Title: Sphingosine 17:1

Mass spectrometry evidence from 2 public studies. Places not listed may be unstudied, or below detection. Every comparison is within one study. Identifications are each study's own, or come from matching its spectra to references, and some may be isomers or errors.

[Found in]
• ear skin (Mus musculus)  1 study
• feces (Mus musculus)  1 study
• blood serum (Mus musculus)  1 study